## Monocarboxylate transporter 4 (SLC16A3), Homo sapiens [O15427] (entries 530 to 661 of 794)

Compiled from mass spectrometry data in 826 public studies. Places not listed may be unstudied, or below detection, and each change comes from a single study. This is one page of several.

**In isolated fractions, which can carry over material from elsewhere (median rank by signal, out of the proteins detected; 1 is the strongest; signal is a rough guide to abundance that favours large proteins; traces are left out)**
- NCI-H358 tumoroids, extracellular matrix extract  no. 490 of 2500 (1 study)
- RPMI 8226 cells, cell surface  no. 540 of 2900 (2 studies, 480 to 600)
- ASC52telo cells, extracellular vesicles  no. 610 of 3700 (1 study)
- RL95-2 cells, extracellular vesicles  no. 380 of 1400 (1 study)
- foreskin fibroblasts, nucleus  no. 680 of 4500 (1 study)
- neuroblastoma xenograft, plasma membrane  no. 690 of 4300 (1 study)
- iPSC-derived cardiac fibroblast matrix, decellularized extracellular matrix  no. 800 of 5700 (1 study)
- ascites, extracellular vesicles  no. 410 of 1500 (1 study)
- IMR-90 cells, insoluble fraction  no. 920 of 7300 (1 study)
- MIHA cells, extracellular vesicles  no. 470 of 1800 (1 study)
- MCF-12F cells, mitochondria  no. 540 of 2100 (1 study)
- DOK cells, migrasomes  no. 570 of 2300 (1 study)
- MDA-MB-231 cells, membranes  no. 820 of 4300 (1 study)
- foreskin fibroblasts, cytoplasm  no. 970 of 5900 (1 study)
- induced pluripotent stem cells, mitochondria-enriched membranes  no. 730 of 3300 (1 study)
- RPE1 cells, chromatin  no. 860 of 4600 (1 study)
- MDA-MB-231 cells, mitochondria  no. 610 of 2100 (1 study)
- 16HBE14o- cells, microvesicles (Homo sapiens with Mycobacteroides abscessus)  no. 950 of 4500 (1 study)
- AMO-1 cells, cell surface  no. 860 of 3400 (1 study)
- NBL-S cells, plasma membrane  no. 1100 of 4800 (1 study)
- MM.1S cells, cell surface  no. 840 of 2900 (1 study)
- MDA-MB-231 cells, cytosol  no. 1000 of 4200 (1 study)
- BEAS-2B cells, nucleus  no. 980 of 3600 (1 study)
- fibroblasts, organelles  no. 1400 of 6700 (1 study)
- MDA-MB-231 cells, nucleus  no. 1200 of 4600 (1 study)
- fibroblasts, organelles (Homo sapiens with Murine respirovirus)  no. 1700 of 6700 (1 study)
- metastatic melanoma tissue, extracellular vesicles  no. 1700 of 6000 (1 study)
- engineered vascular tissue, soluble extract  no. 2300 of 8100 (1 study)

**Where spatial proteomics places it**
- plasma membrane  U2OS cells, MRC-5 cells, fibroblasts, HFFF2 cells, HCC827 cells, NCI-H322 cells, U251 cells, SGBS preadipocytes, A549 cells

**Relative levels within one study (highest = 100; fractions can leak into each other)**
- pleura cancer cell lines 100, thyroid cancer cells 61, kidney cancer cell lines 57, pancreas cancer cell lines 34, down to bone cancer cell lines 6
- hCMEC/D3 cells plasma membrane 100, HBMEC/ciB cells plasma membrane 63, hCMEC/D3 cells crude membranes 50, HBMEC/ciB cells crude membranes 30
- SK-BR-3 cells 100, HCC1954 cells 44, HCC1937 cells 41, HCC1569 cells 41, down to HCC1187 cells 19
- SUM149PT cells 100, MDA-MB-157 cells 42, HCC38 cells 31, HCC1419 cells 23, down to CAL-51 cells 12
- MDA-MB-231 cells 100, HCC1937 cells 25, MDA-MB-468 cells 14, SUM185PE cells 13, down to HCC2157 cells 10
- hepatic stellate cells 100, liver sinusoidal endothelial cells 33, Kupffer cells 15
- foreskin fibroblasts 100, embryoid bodies 6, induced pluripotent stem cells 4
- foreskin fibroblasts 100, embryoid bodies 26, embryonic stem cells 14
- foreskin fibroblasts 100, embryoid bodies 17, embryonic stem cells 10
- A-498 cells 100, Caki-2 cells 85, Caki-1 cells 54, ECRF24 cells 33
- HL-60 cells 100, SKM-1 cells 92, Mono-Mac-6 cells 84, MM6 cells 83, down to SD-1 cells 3
- RPMI-7951 cells 100, SK-MEL-1 cells 10, SK-MEL-3 cells 4, SH-4 cells 3, down to G-361 cells 2
- CCRF-HSB-2 cells 100, TALL-104 cells 71, TANOUE cells 65, MOLT-16 cells 54, down to 697 cells 6
- SU.86.86 cells 100, KYSE-270 cells 26, COR-L24 cells 4, TT cells 2
- PNT2 cells membranes 100, SK-BR-3 cells membranes 59, Caco-2 cells membranes 24
- fractions of trophectoderm stem cells: extracellular vesicles 100, nanovesicles 11, whole 8
- RPE1 cells 100, HCT116 cells 82, U2OS cells 5, HEK293T cells 3
- HepG2 cells 100, SNU-387 cells 83, PH5CH hepatocytes 43, SNU-182 cells 42, down to HuH-6 cells 2
- BLM cells 100, NCI-H1975 cells 97, SK-MEL-147 cells 64, LPS141 cells 44, down to Jurkat cells 6
- PANC-1 cells 100, SW1990 cells 99, Panc 10.05 cells 39, HPAC cells 38, down to MIA PaCa-2 cells 14
- GAMG cells 100, HepG2 cells 62, LNCaP cells 7, RKO cells 5, down to MCF7 cells 1
- HepG2 cells 100, SNU-387 cells 82, PH5CH-LTm cells 47, PH5CH cells 43, down to Huh-6 cells 2
- NCI-H1437 cells culture medium 100, NCI-H1975 cells culture medium 71, NCI-H23 cells culture medium 36
- astrocytes 100, GIN31 cells 65, GIN8 cells 55
- astrocytes membranes 100, GIN8 cells membranes 93, GIN31 cells membranes 40, GIN28 cells membranes 3
- CaOV3 cells 100, SK-OV-3 cells 40, JHOC-5 cells 12, A2780 cells 7, down to IGROV1 cells 2
- NOMO-1 cells 100, MOLM-16 cells 3
- MCF10A cells 100, MDA-MB-231 cells 90, BT-549 cells 2
- fractions of MDA-MB-231 cells: motile vesicles 100, large extracellular vesicles 97, blebbisomes 64, small extracellular vesicles 46

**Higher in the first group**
- human A549 lung adenocarcinoma cells; dexamethasone (1 µM, 48 h) vs untreated: 2.5× (n=4)
- human A549 lung epithelial cells carrying an ISG15-promoter Renilla reporter (AIR cells); IFN-beta deltaS13 10x vs mock: 2.5× (n=3)
- human stem cell-derived lung alveolar type II epithelial cells; nsp15 H235A EndoU mutant vs wild-type SARS-CoV-2 (72 h): 1.9× (n=3)
- human stem cell-derived lung alveolar type II epithelial cells; nsp15 K290A EndoU mutant vs wild-type SARS-CoV-2 (72 h): 2.1× (n=3)
- primary B cells isolated from human peripheral blood and cultured; EBV infection (4 days) vs uninfected: 2.1× (n=3)
- primary B cells isolated from human peripheral blood and cultured; EBV infection (7 days) vs uninfected: 3.1× (n=3)
- primary B cells isolated from human peripheral blood and cultured; EBV infection (14 days) vs uninfected: 4.2× (n=3)
- primary B cells isolated from human peripheral blood and cultured; EBV infection (28 days) vs uninfected: 3.6× (n=3)
- surgically resected breast tissue from patients with triple-negative breast cancer; triple-negative breast tumor vs matched adjacent non-tumor tissue: 6.1× (n=9)
- human C3A hepatocellular carcinoma cells; 3D culture vs 2D culture: 1.8× (n=3)
- brain microvessels isolated from post-mortem human cortex; development group (neonates and infants) vs children and adults: 3.2× (n=10)
- human cerebral organoids derived from stem cells; day 25 vs day 0 of differentiation: 2.7× (n=4)
- human cerebral organoids derived from stem cells; day 43 vs day 0 of differentiation: 2.6× (n=4)
- human cerebral organoids derived from stem cells; day 70 vs day 0 of differentiation: 2.2× (n=4)
- human cerebral organoids derived from stem cells; day 120 vs day 0 of differentiation: 2.1× (n=4)
- differentiated epithelial cells of human colon organoids grown in vitro vs stem cells of human colon organoids grown in vitro; differentiated cells vs stem cells: 3.7× (n=3)
- goblet cells of human colon organoids grown in vitro vs stem cells of human colon organoids grown in vitro; goblet cells vs stem cells: 1.8× (n=3)
- primary human coronary artery endothelial cells cultured for 7 days; 1% O2 vs 20% O2 for 7 days: 1.7× (n=5)
- 10-week cortical organoids differentiated from human induced pluripotent stem cells vs human induced pluripotent stem cells (UCLiOO017-A-1 line); cortical organoids (IDMA medium) vs undifferentiated iPSCs: quantified only in IDMA organoid (n=3)
- 10-week cortical organoids differentiated from human induced pluripotent stem cells vs human induced pluripotent stem cells (UCLiOO017-A-1 line); cortical organoids (BrainPhys medium) vs undifferentiated iPSCs: quantified only in BrainPhys organoid (n=3)
- extracellular matrix purified from cultured human dermal fibroblasts with inducible shRNA, treated with sorbitol; doxycycline-induced anti-PRSS35 shRNA vs anti-PRSS35 shRNA without doxycycline (DMSO): 1.5× (n=3)
- embryoid bodies differentiated from human H9 embryonic stem cells vs human H9 embryonic stem cells; embryoid body differentiation vs undifferentiated stem cells: 1.8× (n=3)
- embryoid bodies differentiated from human HS980 embryonic stem cells vs human HS980 embryonic stem cells; embryoid body differentiation vs undifferentiated stem cells: 1.6× (n=3)
- microdissected parenchymal regions of pancreas from pancreatic ductal adenocarcinoma patients; neoplastic parenchyma vs histologically healthy acinar parenchyma: 4.9× (n=9)
- patient-derived GNS166 glioma stem cells cultured as adherent neural stem cell cultures; 5 µM FRB44 vs untreated: 5× (n=4)
- patient-derived GNS166 glioma stem cells cultured as adherent neural stem cell cultures; 5 µM FRB56 vs untreated: 4.7× (n=4)
- human HEK293T cells; miR-34a vs negative control siRNA: 1.6× (n=5)
- human HEK293T cells; abasic-modified miR-34a vs negative control siRNA: 2.1× (n=5)
- CD34-positive hematopoietic stem cells from mobilized peripheral blood of healthy donors, expanded in vitro; 14 days on 3D PDMS scaffolds vs day 0: 2.9× (n=4)
- H9 human embryonic stem cells differentiating into induced neurons by NGN2 induction; day 1 vs day 0 of neuronal differentiation: 1.6× (n=2)
- human iPSC-derived endothelial cells vs human induced pluripotent stem cells; iPSC-derived endothelial cells (day 21) vs undifferentiated iPSCs: 6.4× (n=3)
- human induced pluripotent stem cells differentiated into keratinocytes in culture; day 17 of differentiation vs day 0: 9.4× (n=5)
- human Ff-I01 iPSCs differentiated into hepatocyte-like cells in 2D culture; day 4 of differentiation vs day 0 iPSCs: 43× (n=2)
- human Ff-I01 iPSCs differentiated into hepatocyte-like cells in 2D culture; day 7 of differentiation vs day 0 iPSCs: 9.4× (n=3)
- human Ff-I01 iPSCs differentiated into hepatocyte-like cells in 2D culture; day 9 of differentiation vs day 0 iPSCs: 6.2× (n=3)
- human Ff-I01 iPSCs differentiated into hepatocyte-like cells in 2D culture; day 11 of differentiation vs day 0 iPSCs: 6.7× (n=3); this study has 3 more such comparisons
- human JeKo-1 mantle cell lymphoma cells with CRISPR activation; CTL019 CAR-T cells (3 days) vs no CAR-T cells, non-targeting control: 5.1× (n=3)
- human LUHMES cells differentiated towards neurons in culture; day 15 of differentiation vs day 0, wild type: quantified only in WT day 15 (n=3)
- lung tissue of non-small cell lung cancer patients; lung tumor vs normal tumor-adjacent tissue: 2.3× (n=25)
- monocyte-derived myeloid cells from healthy human blood donors vs monocytes from healthy human blood donors; M1 macrophages vs monocytes: 2.2× (n=3)
- human MCF7 breast cancer cells; long-term estrogen deprivation vs parental regular medium: 1.6× (n=3)
- human MDA-MB-231 breast cancer cells; palbociclib (7 days) vs DMSO, in serum-containing medium: 1.8× (n=2)
- human MDA-MB-231 breast cancer cells; palbociclib (7 days) vs DMSO, serum-free medium for the last 24 h: 1.7× (n=3)
- serum-free culture medium of human MDA-MB-231 breast cancer cells; palbociclib (7 days) vs DMSO: 2.4× (n=3)
- mitochondria isolated from COX4I1-knockout human MOLM-13 leukemia cells; wild-type COX4I1 cDNA vs empty vector: 1.7× (n=3)
- human MP41 uveal melanoma cells expressing Cas9 with a doxycycline-inducible CDS2 sgRNA; doxycycline-induced CDS2 knockout vs DMSO vehicle: 2.6× (n=3)
- monocyte-derived myeloid cells from healthy human blood donors; CAF-induced MDSC vs immature dendritic cells: 2.3× (n=3)
- human OCI-Ly18 diffuse large B cell lymphoma cells; EZH2 inhibitor vs DMSO: 2.6× (n=4)
- human OCI-Ly18 diffuse large B cell lymphoma cells; DOT1L inhibitor plus EZH2 inhibitor vs DMSO: 4.2× (n=4)
- human OCI-Ly8 diffuse large B cell lymphoma cells; EZH2 inhibitor vs DMSO: 1.7× (n=4)
- human OE33 oesophageal adenocarcinoma cells; radioresistant OE33R vs parental radiosensitive OE33P: 1.5× (n=4)
- pancreatic cells differentiated in vitro from human embryonic stem cell line HUES8; day 59 duct-like organoids vs day 13 pancreatic progenitors: 1.7× (n=3)
- human PC3 prostate cancer cells vs human RWPE-1 benign prostate epithelial cells; PC3 prostate cancer cells vs benign RWPE-1 cells, both in MEM: 3.2× (n=3)
- human SK-BR-3 breast cancer cells; lapatinib plus human serum vs lapatinib alone: 1.6× (n=2)
- human SK-HEP-1 hepatocellular carcinoma cells; 3D culture vs 2D culture: 1.6× (n=4)
- full-thickness skin biopsies from leg wounds of healthy older adults; 2 days after wounding vs 1 day after wounding: 2.7× (n=14)
- full-thickness skin biopsies from leg wounds of healthy older adults; 7 days after wounding vs 1 day after wounding: 1.8× (n=14)
- human SW1222 colorectal cancer cells; hypoxia vs normoxia, both at pH 7.4: 22× (n=3)
- human SW1222 colorectal cancer cells; hypoxia vs normoxia, both at pH 6.4: 12× (n=3)
- in vitro stimulated primary human T cells; chronic vs acute stimulation at day 8: 2.5× (n=3)
- human THP-1 monocytic cells; LPS (100 ng/ml, 24 h) vs untreated: 2.1× (n=3)
- culture supernatant of human THP-1 cells; TNF plus cycloheximide (4 h) vs before treatment: 5.6× (n=4)
- culture supernatant of human THP-1 cells; TNF plus cycloheximide (24 h) vs before treatment: 4.6× (n=4)
- PMA-differentiated human THP-1 macrophages; MVA infection (12 h) vs mock-infected (12 h): 1.4× (n=2)
- PMA-differentiated human THP-1 macrophages; MVA infection with cytosine arabinoside (12 h) vs mock-infected (12 h): 1.3× (n=2)
- serum-free conditioned medium from PMA-differentiated human THP-1 macrophages; M1 polarisation (IFN-γ and LPS) vs unpolarised M0: 2× (n=3)
- PMA-differentiated human THP-1 macrophages vs human THP-1 cells; PMA-differentiated M0 macrophages vs undifferentiated THP-1 monocytes: 1.5× (n=3)
- human naive pluripotent stem cells differentiated in 2D culture toward trophectoderm; 2% DMSO vs N2B27 medium without DMSO: 1.7×
- tissue-engineered human veins; reconditioning with whole blood vs decellularized: 1.4× (n=15)
- human WI-38 fibroblast cells; aging vs control: 1.9×

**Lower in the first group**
- human 22Rv1 prostate cancer cells; long-term zinc treatment vs untreated: 4.1× (n=3)
- human 22Rv1 prostate cancer cells vs human RWPE-1 benign prostate epithelial cells; 22Rv1 prostate cancer cells vs benign RWPE-1 cells, both in MEM: 9.7× (n=3)
- migrasomes purified from human 786-O renal carcinoma cells; ITM2B knockdown vs control: 1.7× (n=3)
- human A549 cells; influenza A virus infection (18 h) vs mock: 1.5× (n=3)